# BT_2148 (Glycoside transferase family 4) in Bacteroides thetaiotaomicron [Q8A5U0]

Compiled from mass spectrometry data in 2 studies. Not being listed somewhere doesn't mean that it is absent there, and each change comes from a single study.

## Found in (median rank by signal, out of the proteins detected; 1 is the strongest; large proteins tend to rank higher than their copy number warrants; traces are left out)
cultured cells; no. 1100 of 2000 (1 study)
cultured cells (Bacteroides thetaiotaomicron with Agathobacter rectalis); no. 1100 of 2000 (1 study)

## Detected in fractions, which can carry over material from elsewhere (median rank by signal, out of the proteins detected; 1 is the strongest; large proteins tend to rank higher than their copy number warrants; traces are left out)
cultured cells, membranes; no. 890 of 3200 (1 study)